# Ceramides and glycosphingolipids in human cord-blood Th17 cells compared with activated Th0 cells

CD4+ T cells isolated from human umbilical cord blood were activated with anti-CD3 and anti-CD28 antibodies in serum-free medium. They were either left without cytokines (Th0) or driven towards the IL-17-producing Th17 fate for 72 hours with IL-6, IL-1β and TGF-β1, plus antibodies that block IL-4 and IFN-γ. A targeted LC-MRM panel then measured selected ceramides, hexosylceramides and lactosylceramides. Hexosylceramides made by glucosylceramide synthase (UGCG) from ceramide are glucosylceramides, but this measurement does not separate glucosyl from galactosyl forms.

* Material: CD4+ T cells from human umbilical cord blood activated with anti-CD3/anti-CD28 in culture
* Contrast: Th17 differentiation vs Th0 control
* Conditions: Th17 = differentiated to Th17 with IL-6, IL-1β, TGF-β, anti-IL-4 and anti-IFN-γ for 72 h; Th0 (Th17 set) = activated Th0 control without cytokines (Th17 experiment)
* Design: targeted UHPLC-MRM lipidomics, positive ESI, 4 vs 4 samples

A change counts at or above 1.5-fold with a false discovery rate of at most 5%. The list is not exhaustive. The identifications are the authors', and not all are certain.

Of 10 compounds compared, 5 were higher and 1 lower in “Th17” than in “Th0 (Th17 set)”.

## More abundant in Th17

| molecule | factor | replicates agreeing |
| --- | --- | --- |
| Cer 18:1;O2/26:1 | 3.5-fold | 4/4 |
| Cer 18:1;O2/22:0 | 2-fold | 4/4 |
| LacCer 18:1;O2/16:0 | 1.9-fold | 4/4 |
| Cer 18:1;O2/24:0 | 1.9-fold | 4/4 |
| Cer 18:1;O2/18:0 | 1.8-fold | 4/4 |

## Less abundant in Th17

| compound | factor | replicates agreeing |
| --- | --- | --- |
| HexCer 18:1;O2/16:0 | 1.6-fold | 4/4 |

Free ceramides across a range of acyl chains (18:0, 22:0, 24:0 and 26:1) are higher in Th17 cells, with the very-long-chain 26:1 species showing the largest rise. Among the glycosylated species, the C16 hexosylceramide falls while the C16 lactosylceramide rises. The panel covers ten species.